gltB (Glutamate synthase [NADPH] large chain), Bordetella pertussis [Q7VT04]

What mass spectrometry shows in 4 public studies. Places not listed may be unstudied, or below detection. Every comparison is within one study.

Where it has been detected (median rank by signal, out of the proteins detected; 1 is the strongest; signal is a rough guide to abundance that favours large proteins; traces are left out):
- cultured cells  #310 of 1500 (4 studies, 99 to 840)

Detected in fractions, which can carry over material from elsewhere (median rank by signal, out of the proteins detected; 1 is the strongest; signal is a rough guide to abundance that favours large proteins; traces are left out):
- cultured cells, culture medium  #190 of 710 (1 study)

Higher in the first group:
- Bordetella pertussis Tohama I cultured in Steiner-Scholte medium; hfq deletion vs wild type, both in iron-replete medium: 2.4x (n=4)
- Bordetella pertussis Tohama I cultured in Steiner-Scholte medium; hfq deletion vs wild type, both in iron-depleted medium: 2.8x (n=4)

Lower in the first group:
- Bordetella pertussis Tohama I cultured in Steiner-Scholte medium; iron-depleted vs iron-replete medium, wild type: 2.5x (n=4)
- Bordetella pertussis Tohama I cultured in Steiner-Scholte medium; iron-depleted vs iron-replete medium, hfq mutant: 2.1x (n=4)